**Protein content of extracellular vesicles released by human MDA-MB-231 breast cancer cells (rows 1–255 of 2042)**

Extracellular vesicles (EVs) are membrane-bound particles that cells shed into their surroundings, carrying proteins, lipids and nucleic acids between cells. This sample is EVs collected from MDA-MB-231, an invasive triple-negative human breast cancer cell line. The vesicle proteins were identified and quantified by label-free mass spectrometry.

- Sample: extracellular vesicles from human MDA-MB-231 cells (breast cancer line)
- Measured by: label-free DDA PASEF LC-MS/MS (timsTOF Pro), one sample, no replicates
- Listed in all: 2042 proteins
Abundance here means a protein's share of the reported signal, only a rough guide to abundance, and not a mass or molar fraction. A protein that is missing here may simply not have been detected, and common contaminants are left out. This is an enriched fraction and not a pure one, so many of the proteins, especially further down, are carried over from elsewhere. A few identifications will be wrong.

- CLTC (Clathrin heavy chain 1) [Q00610]  1.6%, annotated in: cytoplasmic vesicle membrane and membrane
- TOP2A (DNA topoisomerase 2-alpha) [P11388]  1.5%, annotated in: cytoplasm and nucleus
- ANXA2P2 (Putative annexin A2-like protein) [A6NMY6]  1.3%, annotated in: secreted and extracellular space
- ANXA2 (Annexin A2) [P07355]  1.3%, annotated in: secreted and extracellular space
- FN1 (Fibronectin) [P02751]  1.2%, annotated in: secreted and extracellular space
- TUBB (Tubulin beta chain) [P07437]  0.95%, annotated in: cytoplasm and cytoskeleton
- FLNA (Filamin-A) [P21333]  0.85%, annotated in: cytoplasm and cell cortex
- CALM1 (Calmodulin-1) [P0DP23]  0.79%, annotated in: cytoplasm and cytoskeleton
- CALM3 (Calmodulin-3) [P0DP25]  0.79%, annotated in: cytoplasm and cytoskeleton
- CALM2 (Calmodulin-2) [P0DP24]  0.79%, annotated in: cytoplasm and cytoskeleton
- H4C1 (Histone H4) [P62805]  0.77%, annotated in: nucleus and chromosome
- YWHAZ (14-3-3 protein zeta/delta) [P63104]  0.76%, annotated in: cytoplasm and melanosome
- LGALS3BP (Galectin-3-binding protein) [Q08380]  0.74%, annotated in: secreted and extracellular space
- CLTCL1 (Clathrin heavy chain 2) [P53675]  0.67%, annotated in: cytoplasmic vesicle membrane and membrane
- HSPA8 (Heat shock cognate 71 kDa protein) [P11142]  0.66%, annotated in: cytoplasm and melanosome
- YWHAE (14-3-3 protein epsilon) [P62258]  0.65%, annotated in: nucleus and cytoplasm
- PKM (Pyruvate kinase PKM) [P14618]  0.65%, annotated in: cytoplasm and nucleus
- HSPA4 (Heat shock 70 kDa protein 4) [P34932]  0.63%, annotated in: cytoplasm
- UBC (Polyubiquitin-C) [P0CG48]  0.63%, annotated in: cytoplasm and nucleus
- UBA52 (Ubiquitin-ribosomal protein eL40 fusion protein) [P62987]  0.63%, annotated in: cytoplasm and nucleus
- RPS27A (Ubiquitin-ribosomal protein eS31 fusion protein) [P62979]  0.63%, annotated in: cytoplasm and nucleus
- UBB (Polyubiquitin-B) [P0CG47]  0.63%, annotated in: cytoplasm and nucleus
- ANXA5 (Annexin A5) [P08758]  0.63%
- GAPDH (Glyceraldehyde-3-phosphate dehydrogenase) [P04406]  0.62%, annotated in: cytoplasm and cytosol
- ITGB3 (Integrin beta-3) [P05106]  0.58%, annotated in: cell membrane and cell projection
- HSP90AB1 (Heat shock protein HSP 90-beta) [P08238]  0.54%, annotated in: cytoplasm and melanosome
- RPL11 (Large ribosomal subunit protein uL5) [P62913]  0.53%, annotated in: nucleus and nucleolus
- S100A10 (Protein S100-A10) [P60903]  0.53%
- ANXA6 (Annexin A6) [P08133]  0.51%, annotated in: cytoplasm and melanosome
- PPIA (Peptidyl-prolyl cis-trans isomerase A) [P62937]  0.51%, annotated in: cytoplasm and secreted
- HSPA5 (Endoplasmic reticulum chaperone BiP) [P11021]  0.5%, annotated in: endoplasmic reticulum and melanosome
- XPO5 (Exportin-5) [Q9HAV4]  0.49%, annotated in: nucleus and cytoplasm
- ATP1A1 (Sodium/potassium-transporting ATPase subunit alpha-1) [P05023]  0.44%, annotated in: cell membrane and basolateral cell membrane
- VIM (Vimentin) [P08670]  0.43%, annotated in: cytoplasm and cytoskeleton
- ENO1 (Alpha-enolase) [P06733]  0.42%, annotated in: cytoplasm and cell membrane
- ANXA1 (Annexin A1) [P04083]  0.4%, annotated in: nucleus and cytoplasm
- AP1M2 (AP-1 complex subunit mu-2) [Q9Y6Q5]  0.39%, annotated in: Golgi and cytoplasmic vesicle
- CALR (Calreticulin) [P27797]  0.38%, annotated in: endoplasmic reticulum and cytoplasm
- LMNA (Prelamin-A/C) [P02545]  0.37%, annotated in: nucleus and nucleoplasm
- MFGE8 (Lactadherin) [Q08431]  0.36%, annotated in: membrane and secreted
- NT5E (5'-nucleotidase) [P21589]  0.36%, annotated in: cell membrane
- PRDX1 (Peroxiredoxin-1) [Q06830]  0.35%, annotated in: cytoplasm and melanosome
- DNAJB4 (DnaJ homolog subfamily B member 4) [Q9UDY4]  0.34%, annotated in: cytoplasm and cell membrane
- SDCBP (Syntenin-1) [O00560]  0.34%, annotated in: cell junction and focal adhesion
- TLN1 (Talin-1) [Q9Y490]  0.33%, annotated in: cell projection and ruffle membrane
- MYL6 (Myosin light polypeptide 6) [P60660]  0.33%
- ATP5F1B (ATP synthase F(1) complex subunit beta, mitochondrial) [P06576]  0.32%, annotated in: mitochondrion
- GARS1 (Glycine--tRNA ligase) [P41250]  0.32%, annotated in: cytoplasm and cell projection
- PFN1 (Profilin-1) [P07737]  0.32%, annotated in: cytoplasm and cytoskeleton
- ITGB1 (Integrin beta-1) [P05556]  0.31%, annotated in: cell membrane and cell projection
- MYH9 (Myosin-9) [P35579]  0.31%, annotated in: cytoplasm and cytoskeleton
- NCAPG (Condensin complex subunit 3) [Q9BPX3]  0.31%, annotated in: nucleus and cytoplasm
- AHNAK (Neuroblast differentiation-associated protein AHNAK) [Q09666]  0.3%, annotated in: nucleus
- YWHAB (14-3-3 protein beta/alpha) [P31946]  0.3%, annotated in: cytoplasm and melanosome
- ALDOA (Fructose-bisphosphate aldolase A) [P04075]  0.3%, annotated in: cytoplasm and myofibril
- GNAI2 (Guanine nucleotide-binding protein G(i) subunit alpha-2) [P04899]  0.29%, annotated in: cytoplasm and cytoskeleton
- HSP90AA1 (Heat shock protein HSP 90-alpha) [P07900]  0.29%, annotated in: nucleus and cytoplasm
- HSPD1 (60 kDa heat shock protein, mitochondrial) [P10809]  0.29%, annotated in: mitochondrion
- HSP90AB3P (Putative heat shock protein HSP 90-beta-3) [Q58FF7]  0.29%, annotated in: cytoplasm
- YWHAQ (14-3-3 protein theta) [P27348]  0.29%, annotated in: cytoplasm
- LDHB (L-lactate dehydrogenase B chain) [P07195]  0.28%, annotated in: cytoplasm and mitochondrion
- CANX (Calnexin) [P27824]  0.28%, annotated in: endoplasmic reticulum and mitochondrion
- RPLP2 (Large ribosomal subunit protein P2) [P05387]  0.28%
- RARS1 (Arginine--tRNA ligase, cytoplasmic) [P54136]  0.27%, annotated in: cytoplasm and cytosol
- LDHA (L-lactate dehydrogenase A chain) [P00338]  0.27%, annotated in: cytoplasm
- PGK1 (Phosphoglycerate kinase 1) [P00558]  0.27%, annotated in: cytoplasm and cytosol
- DYNC1H1 (Cytoplasmic dynein 1 heavy chain 1) [Q14204]  0.26%, annotated in: cytoplasm and cytoskeleton
- CFL1 (Cofilin-1) [P23528]  0.25%, annotated in: nucleus and cytoplasm
- BASP1 (Brain acid soluble protein 1) [P80723]  0.25%, annotated in: cell membrane and cell projection
- TPI1 (Triosephosphate isomerase) [P60174]  0.25%, annotated in: cytoplasm
- S100A11 (Protein S100-A11) [P31949]  0.25%, annotated in: cytoplasm and nucleus
- EIF4A1 (Eukaryotic initiation factor 4A-I) [P60842]  0.24%, annotated in: cytoplasm and perinuclear region
- HNRNPA1 (Heterogeneous nuclear ribonucleoprotein A1) [P09651]  0.24%, annotated in: nucleus and cytoplasm
- EPHA2 (Ephrin type-A receptor 2) [P29317]  0.23%, annotated in: cell membrane and cell projection
- AK9 (Adenylate kinase 9) [Q5TCS8]  0.23%, annotated in: cytoplasm and nucleus
- YWHAG (14-3-3 protein gamma) [P61981]  0.23%, annotated in: cytoplasm and cytosol
- LGALS1 (Galectin-1) [P09382]  0.23%, annotated in: secreted and extracellular space
- EIF5AL1 (Eukaryotic translation initiation factor 5A-1-like) [Q6IS14]  0.23%, annotated in: cytoplasm and nucleus
- EIF5A (Eukaryotic translation initiation factor 5A-1) [P63241]  0.23%, annotated in: cytoplasm and nucleus
- VCL (Vinculin) [P18206]  0.23%, annotated in: cell membrane and cell junction
- FLNC (Filamin-C) [Q14315]  0.22%, annotated in: cytoplasm and membrane
- SLC3A2 (Amino acid transporter heavy chain SLC3A2) [P08195]  0.21%, annotated in: apical cell membrane and cell membrane
- P4HB (Protein disulfide-isomerase) [P07237]  0.21%, annotated in: endoplasmic reticulum and melanosome
- MARCKS (Myristoylated alanine-rich C-kinase substrate) [P29966]  0.21%, annotated in: cell membrane and cytoplasm
- CLIC1 (Chloride intracellular channel protein 1) [O00299]  0.21%, annotated in: nucleus and cytoplasm
- AHCY (Adenosylhomocysteinase) [P23526]  0.21%, annotated in: cytoplasm and melanosome
- TFRC (Transferrin receptor protein 1) [P02786]  0.2%, annotated in: cell membrane and melanosome
- B2M (Beta-2-microglobulin) [P61769]  0.2%, annotated in: secreted and cell surface
- MSN (Moesin) [P26038]  0.2%, annotated in: cell membrane and cytoplasm
- CD9 (CD9 antigen) [P21926]  0.2%, annotated in: cell membrane and membrane
- F13A1 (Coagulation factor XIII A chain) [P00488]  0.2%, annotated in: cytoplasm and secreted
- HNRNPU (Heterogeneous nuclear ribonucleoprotein U) [Q00839]  0.2%, annotated in: nucleus and chromosome
- NPM1 (Nucleophosmin) [P06748]  0.2%, annotated in: nucleus and nucleolus
- GP1BB (Platelet glycoprotein Ib beta chain) [P13224]  0.19%, annotated in: membrane
- VCP (Transitional endoplasmic reticulum ATPase) [P55072]  0.19%, annotated in: cytoplasm and cytosol
- NME2P1 (Putative nucleoside diphosphate kinase) [O60361]  0.19%
- NME2 (Nucleoside diphosphate kinase B) [P22392]  0.19%, annotated in: cytoplasm and cell projection
- RAB7A (Ras-related protein Rab-7a) [P51149]  0.19%, annotated in: cytoplasmic vesicle and phagosome membrane
- STK10 (Serine/threonine-protein kinase 10) [O94804]  0.19%, annotated in: cell membrane
- TUBA4A (Tubulin alpha-4A chain) [P68366]  0.19%, annotated in: cytoplasm and cytoskeleton
- SPTBN1 (Spectrin beta chain, non-erythrocytic 1) [Q01082]  0.19%, annotated in: cytoplasm and cytoskeleton
- STOM (Stomatin) [P27105]  0.19%, annotated in: cell membrane and cytoplasm
- ARF4 (ADP-ribosylation factor 4) [P18085]  0.19%, annotated in: Golgi and membrane
- PGAM1 (Phosphoglycerate mutase 1) [P18669]  0.18%
- EIF5A2 (Eukaryotic translation initiation factor 5A-2) [Q9GZV4]  0.18%, annotated in: cytoplasm and nucleus
- EEF2 (Elongation factor 2) [P13639]  0.18%, annotated in: cytoplasm and nucleus
- SLC1A5 (Neutral amino acid transporter B(0)) [Q15758]  0.18%, annotated in: cell membrane and melanosome
- ITGA2B (Integrin alpha-IIb) [P08514]  0.18%, annotated in: membrane
- GNAS (Guanine nucleotide-binding protein G(s) subunit alpha isoforms short) [P63092]  0.18%, annotated in: cell membrane
- HNRNPA1L2 (Heterogeneous nuclear ribonucleoprotein A1-like 2) [Q32P51]  0.18%, annotated in: nucleus and cytoplasm
- PRDX6 (Peroxiredoxin-6) [P30041]  0.18%, annotated in: cytoplasm and lysosome
- ITGA3 (Integrin alpha-3) [P26006]  0.18%, annotated in: cell membrane and cell projection
- PGK2 (Phosphoglycerate kinase 2) [P07205]  0.18%, annotated in: cytoplasm
- PDIA3 (Protein disulfide-isomerase A3) [P30101]  0.18%, annotated in: endoplasmic reticulum and melanosome
- HNRNPM (Heterogeneous nuclear ribonucleoprotein M) [P52272]  0.17%, annotated in: nucleus and nucleolus
- ACTN4 (Alpha-actinin-4) [O43707]  0.17%, annotated in: nucleus and cytoplasm
- THBS1 (Thrombospondin-1) [P07996]  0.17%, annotated in: secreted and cell surface
- HSPB1 (Heat shock protein beta-1) [P04792]  0.17%, annotated in: cytoplasm and nucleus
- CD44 (CD44 antigen) [P16070]  0.17%, annotated in: cell membrane and cell projection
- HNRNPC (Heterogeneous nuclear ribonucleoproteins C1/C2) [P07910]  0.17%, annotated in: nucleus
- RAN (GTP-binding nuclear protein Ran) [P62826]  0.17%, annotated in: nucleus and cytoplasm
- RTN4 (Reticulon-4) [Q9NQC3]  0.17%, annotated in: endoplasmic reticulum and cell membrane
- PDAP1 (28 kDa heat- and acid-stable phosphoprotein) [Q13442]  0.17%
- PPP2R2A (Serine/threonine-protein phosphatase 2A 55 kDa regulatory subunit B alpha isoform) [P63151]  0.16%
- HNRNPK (Heterogeneous nuclear ribonucleoprotein K) [P61978]  0.16%, annotated in: cytoplasm and nucleus
- KRT8 (Keratin, type II cytoskeletal 8) [P05787]  0.16%, annotated in: cytoplasm and nucleus
- SLC2A1 (Solute carrier family 2, facilitated glucose transporter member 1) [P11166]  0.16%, annotated in: cell membrane and melanosome
- MYO1C (Unconventional myosin-Ic) [O00159]  0.16%, annotated in: cytoplasm and nucleus
- TPT1 (Translationally-controlled tumor protein) [P13693]  0.16%, annotated in: cytoplasm
- ARHGDIB (Rho GDP-dissociation inhibitor 2) [P52566]  0.16%, annotated in: cytoplasm and cytosol
- NAP1L1 (Nucleosome assembly protein 1-like 1) [P55209]  0.16%, annotated in: nucleus and melanosome
- HSP90B1 (Endoplasmin) [P14625]  0.15%, annotated in: endoplasmic reticulum and sarcoplasmic reticulum lumen
- ILK (Scaffold protein ILK) [Q13418]  0.15%, annotated in: cell junction and focal adhesion
- HSPA1B (Heat shock 70 kDa protein 1B) [P0DMV9]  0.15%, annotated in: cytoplasm and cytoskeleton
- HSPA1A (Heat shock 70 kDa protein 1A) [P0DMV8]  0.15%, annotated in: cytoplasm and nucleus
- EZR (Ezrin) [P15311]  0.15%, annotated in: apical cell membrane and cell projection
- GLS (Glutaminase kidney isoform, mitochondrial) [O94925]  0.15%, annotated in: mitochondrion and cytoplasm
- WDR1 (WD repeat-containing protein 1) [O75083]  0.15%, annotated in: cytoplasm and cytoskeleton
- CCT2 (T-complex protein 1 subunit beta) [P78371]  0.15%, annotated in: cytoplasm
- IMPDH2 (Inosine-5'-monophosphate dehydrogenase 2) [P12268]  0.15%, annotated in: cytoplasm and nucleus
- IL1RAP (Interleukin-1 receptor accessory protein) [Q9NPH3]  0.15%, annotated in: cell membrane and secreted
- FASN (Fatty acid synthase) [P49327]  0.15%, annotated in: cytoplasm and melanosome
- ACTN1 (Alpha-actinin-1) [P12814]  0.14%, annotated in: cytoplasm and cytoskeleton
- EEF1G (Elongation factor 1-gamma) [P26641]  0.14%
- TXN (Thioredoxin) [P10599]  0.14%, annotated in: nucleus and cytoplasm
- CSE1L (Exportin-2) [P55060]  0.14%, annotated in: cytoplasm and nucleus
- HSPA9 (Stress-70 protein, mitochondrial) [P38646]  0.14%, annotated in: mitochondrion and nucleus
- ATP1B3 (Sodium/potassium-transporting ATPase subunit beta-3) [P54709]  0.14%, annotated in: apical cell membrane and basolateral cell membrane
- HNRNPA2B1 (Heterogeneous nuclear ribonucleoproteins A2/B1) [P22626]  0.14%, annotated in: nucleus and nucleoplasm
- PABPC1 (Polyadenylate-binding protein 1) [P11940]  0.14%, annotated in: cytoplasm and stress granule
- EDIL3 (EGF-like repeat and discoidin I-like domain-containing protein 3) [O43854]  0.13%, annotated in: secreted
- ATP5F1C (ATP synthase F(1) complex subunit gamma, mitochondrial) [P36542]  0.13%, annotated in: mitochondrion
- ARHGDIA (Rho GDP-dissociation inhibitor 1) [P52565]  0.13%, annotated in: cytoplasm
- CDC42 (Cell division control protein 42 homolog) [P60953]  0.13%, annotated in: cell membrane and cytoplasm
- ATP5F1A (ATP synthase F(1) complex subunit alpha, mitochondrial) [P25705]  0.13%, annotated in: mitochondrion and cell membrane
- RPL5 (Large ribosomal subunit protein uL18) [P46777]  0.13%, annotated in: cytoplasm and nucleus
- PABPC3 (Polyadenylate-binding protein 3) [Q9H361]  0.13%, annotated in: cytoplasm
- IQGAP1 (Ras GTPase-activating-like protein IQGAP1) [P46940]  0.13%, annotated in: cell membrane and nucleus
- SLC16A3 (Monocarboxylate transporter 4) [O15427]  0.13%, annotated in: cell membrane and basolateral cell membrane
- EGFR (Epidermal growth factor receptor) [P00533]  0.13%, annotated in: cell membrane and endoplasmic reticulum
- APP (Amyloid-beta precursor protein) [P05067]  0.13%, annotated in: cell membrane and membrane
- SLC25A3 (Solute carrier family 25 member 3) [Q00325]  0.13%, annotated in: mitochondrion
- RACK1 (Small ribosomal subunit protein RACK1) [P63244]  0.13%, annotated in: cell membrane and cytoplasm
- RPL13 (Large ribosomal subunit protein eL13) [P26373]  0.12%, annotated in: cytoplasm
- NONO (Non-POU domain-containing octamer-binding protein) [Q15233]  0.12%, annotated in: nucleus and nucleolus
- HNRNPCL1 (Heterogeneous nuclear ribonucleoprotein C-like 1) [O60812]  0.12%, annotated in: nucleus
- HNRNPCL4 (Heterogeneous nuclear ribonucleoprotein C-like 4) [P0DMR1]  0.12%, annotated in: nucleus
- HNRNPCL2 (Heterogeneous nuclear ribonucleoprotein C-like 2) [B2RXH8]  0.12%, annotated in: nucleus
- HNRNPCL3 (Heterogeneous nuclear ribonucleoprotein C-like 3) [B7ZW38]  0.12%, annotated in: nucleus
- RPSA (Small ribosomal subunit protein uS2) [P08865]  0.12%, annotated in: cell membrane and cytoplasm
- CCT3 (T-complex protein 1 subunit gamma) [P49368]  0.12%, annotated in: cytoplasm
- TCP1 (T-complex protein 1 subunit alpha) [P17987]  0.12%, annotated in: cytoplasm and cytosol
- KRT18 (Keratin, type I cytoskeletal 18) [P05783]  0.12%, annotated in: nucleus and cytoplasm
- RUVBL1 (RuvB-like 1) [Q9Y265]  0.12%, annotated in: nucleus and nucleoplasm
- HSPE1 (10 kDa heat shock protein, mitochondrial) [P61604]  0.12%, annotated in: mitochondrion
- HLA-B (HLA class I histocompatibility antigen, B alpha chain) [P01889]  0.12%, annotated in: cell membrane and endoplasmic reticulum
- LAMA3 (Laminin subunit alpha-3) [Q16787]  0.12%, annotated in: secreted and extracellular space
- HLA-A (HLA class I histocompatibility antigen, A alpha chain) [P04439]  0.12%, annotated in: cell membrane and endoplasmic reticulum
- PRKCSH (Glucosidase 2 subunit beta) [P14314]  0.12%, annotated in: endoplasmic reticulum
- DEK (Protein DEK) [P35659]  0.12%, annotated in: nucleus
- DDX50 (ATP-dependent RNA helicase DDX50) [Q9BQ39]  0.11%, annotated in: nucleus and nucleolus
- RPS3 (Small ribosomal subunit protein uS3) [P23396]  0.11%, annotated in: cytoplasm and nucleus
- IPO7 (Importin-7) [O95373]  0.11%, annotated in: cytoplasm and nucleus
- PPIB (Peptidyl-prolyl cis-trans isomerase B) [P23284]  0.11%, annotated in: virion and endoplasmic reticulum
- RUVBL2 (RuvB-like 2) [Q9Y230]  0.11%, annotated in: nucleus and nucleoplasm
- PLS1 (Plastin-1) [Q14651]  0.11%, annotated in: cytoplasm and cell projection
- SLC7A5 (Large neutral amino acids transporter small subunit 1) [Q01650]  0.11%, annotated in: apical cell membrane and cell membrane
- CCT5 (T-complex protein 1 subunit epsilon) [P48643]  0.11%, annotated in: cytoplasm and cytoskeleton
- CAP1 (Adenylyl cyclase-associated protein 1) [Q01518]  0.11%, annotated in: cell membrane
- CCT8 (T-complex protein 1 subunit theta) [P50990]  0.11%, annotated in: cytoplasm and cytoskeleton
- TGM2 (Protein-glutamine gamma-glutamyltransferase 2) [P21980]  0.11%, annotated in: cytoplasm and cytosol
- NME1 (Nucleoside diphosphate kinase A) [P15531]  0.11%, annotated in: cytoplasm and nucleus
- MPRIP (Myosin phosphatase Rho-interacting protein) [Q6WCQ1]  0.11%, annotated in: cytoplasm and cytoskeleton
- UBQLN2 (Ubiquilin-2) [Q9UHD9]  0.11%, annotated in: cytoplasm and nucleus
- UBQLN1 (Ubiquilin-1) [Q9UMX0]  0.11%, annotated in: cytoplasm and nucleus
- RPS9 (Small ribosomal subunit protein uS4) [P46781]  0.11%, annotated in: cytoplasm and nucleus
- ITGA2 (Integrin alpha-2) [P17301]  0.11%, annotated in: membrane
- CAV1 (Caveolin-1) [Q03135]  0.11%, annotated in: Golgi and cell membrane
- RPLP0P6 (Putative ribosomal protein uL10-like) [Q8NHW5]  0.11%
- RPLP0 (Large ribosomal subunit protein uL10) [P05388]  0.11%, annotated in: nucleus and cytoplasm
- BSG (Basigin) [P35613]  0.1%, annotated in: melanosome and cell membrane
- SRSF1 (Serine/arginine-rich splicing factor 1) [Q07955]  0.1%, annotated in: cytoplasm and nucleus
- BRCA2 (Breast cancer type 2 susceptibility protein) [P51587]  0.1%, annotated in: nucleus and cytoplasm
- NAPA (Alpha-soluble NSF attachment protein) [P54920]  0.1%, annotated in: cell membrane
- ATP1B1 (Sodium/potassium-transporting ATPase subunit beta-1) [P05026]  0.1%, annotated in: cell membrane and apical cell membrane
- TMSB4X (Thymosin beta-4) [P62328]  0.1%, annotated in: cytoplasm and cytoskeleton
- RPS4X (Small ribosomal subunit protein eS4, X isoform) [P62701]  0.1%, annotated in: cytoplasm and nucleus
- CCT6A (T-complex protein 1 subunit zeta) [P40227]  0.1%, annotated in: cytoplasm
- FTH1 (Ferritin heavy chain) [P02794]  0.1%, annotated in: cytoplasm and lysosome
- KPNB1 (Importin subunit beta-1) [Q14974]  0.1%, annotated in: cytoplasm and nucleus
- PDCD6IP (Programmed cell death 6-interacting protein) [Q8WUM4]  0.099%, annotated in: cytoplasm and cytosol
- PSMD2 (26S proteasome non-ATPase regulatory subunit 2) [Q13200]  0.099%
- COL18A1 (Collagen alpha-1(XVIII) chain) [P39060]  0.099%, annotated in: secreted and extracellular space
- TPM4 (Tropomyosin alpha-4 chain) [P67936]  0.098%, annotated in: cytoplasm and cytoskeleton
- PLEK (Pleckstrin) [P08567]  0.098%
- VDAC1 (Non-selective voltage-gated ion channel VDAC1) [P21796]  0.098%, annotated in: mitochondrion and cell membrane
- PDIA6 (Protein disulfide-isomerase A6) [Q15084]  0.098%, annotated in: endoplasmic reticulum and cell membrane
- HSP90AB2P (Putative heat shock protein HSP 90-beta 2) [Q58FF8]  0.098%, annotated in: cytoplasm
- ERP29 (Endoplasmic reticulum resident protein 29) [P30040]  0.097%, annotated in: endoplasmic reticulum and melanosome
- CCT4 (T-complex protein 1 subunit delta) [P50991]  0.097%, annotated in: cytoplasm and melanosome
- PFKP (ATP-dependent 6-phosphofructokinase, platelet type) [Q01813]  0.097%, annotated in: cytoplasm
- AP3B1 (AP-3 complex subunit beta-1) [O00203]  0.097%, annotated in: cytoplasmic vesicle and clathrin-coated vesicle membrane
- EEF1B2 (Elongation factor 1-beta) [P24534]  0.096%
- CLTA (Clathrin light chain A) [P09496]  0.096%, annotated in: cytoplasmic vesicle membrane and membrane
- RPS4Y1 (Small ribosomal subunit protein eS4, Y isoform 1) [P22090]  0.095%
- RAB10 (Ras-related protein Rab-10) [P61026]  0.095%, annotated in: cytoplasmic vesicle membrane and Golgi
- ANXA4 (Annexin A4) [P09525]  0.094%, annotated in: zymogen granule membrane
- CHMP4B (Charged multivesicular body protein 4b) [Q9H444]  0.094%, annotated in: cytoplasm and cytosol
- S100A6 (Protein S100-A6) [P06703]  0.094%, annotated in: nucleus and cytoplasm
- RPS4Y2 (Small ribosomal subunit protein eS4, Y isoform 2) [Q8TD47]  0.094%
- RPL17 (Large ribosomal subunit protein uL22) [P18621]  0.093%, annotated in: cytoplasm
- MYOF (Myoferlin) [Q9NZM1]  0.093%, annotated in: cell membrane and nucleus
- COPB1 (Coatomer subunit beta) [P53618]  0.093%, annotated in: cytoplasm and Golgi
- CLIC4 (Chloride intracellular channel protein 4) [Q9Y696]  0.093%, annotated in: cytoplasm and cytoskeleton
- RPS18 (Small ribosomal subunit protein uS13) [P62269]  0.093%, annotated in: cytoplasm
- FLNB (Filamin-B) [O75369]  0.092%, annotated in: cytoplasm and cell cortex
- GNB1 (Guanine nucleotide-binding protein G(I)/G(S)/G(T) subunit beta-1) [P62873]  0.092%
- DNAJA1 (DnaJ homolog subfamily A member 1) [P31689]  0.092%, annotated in: membrane and cytoplasm
- HEATR1 (HEAT repeat-containing protein 1) [Q9H583]  0.092%, annotated in: nucleus and nucleolus
- RPL26 (Large ribosomal subunit protein uL24) [P61254]  0.091%, annotated in: cytoplasm
- SERPINF1 (Pigment epithelium-derived factor) [P36955]  0.091%, annotated in: secreted and melanosome
- ANXA11 (Annexin A11) [P50995]  0.09%, annotated in: cytoplasm and melanosome
- RHOA (Transforming protein RhoA) [P61586]  0.09%, annotated in: cell membrane and cytoplasm
- NDRG1 (Protein NDRG1) [Q92597]  0.09%, annotated in: cytoplasm and cytosol
- TUBB1 (Tubulin beta-1 chain) [Q9H4B7]  0.09%, annotated in: cytoplasm and cytoskeleton
- GANAB (Neutral alpha-glucosidase AB) [Q14697]  0.09%, annotated in: endoplasmic reticulum and Golgi
- RPL4 (Large ribosomal subunit protein uL4) [P36578]  0.09%, annotated in: cytoplasm
- GPI (Glucose-6-phosphate isomerase) [P06744]  0.089%, annotated in: cytoplasm and secreted
- PRDX4 (Peroxiredoxin-4) [Q13162]  0.089%, annotated in: cytoplasm and endoplasmic reticulum
- PRDX2 (Peroxiredoxin-2) [P32119]  0.089%, annotated in: cytoplasm
- CLEC3B (Tetranectin) [P05452]  0.089%, annotated in: secreted
- CCT7 (T-complex protein 1 subunit eta) [Q99832]  0.088%, annotated in: cytoplasm
- MDH1 (Malate dehydrogenase, cytoplasmic) [P40925]  0.088%, annotated in: cytoplasm and cytosol
- CAND2 (Cullin-associated NEDD8-dissociated protein 2) [O75155]  0.088%, annotated in: nucleus
- TOMM5 (Mitochondrial import receptor subunit TOM5 homolog) [Q8N4H5]  0.087%, annotated in: mitochondrion

Many well-known vesicle proteins rank high, including syntenin-1, lactadherin, galectin-3-binding protein, the 5'-nucleotidase CD73 and several annexins, along with integrin beta-3 and fibronectin. Clathrin heavy chain, histone H4 and DNA topoisomerase 2-alpha are also near the top, so the preparation carries some intracellular and nuclear material. The three calmodulins, the ubiquitin precursors and annexin A2 with its pseudogene product have identical or near-identical sequences, so they share one value and cannot be told apart. Values are each protein's share of the sample's total signal, not absolute amounts.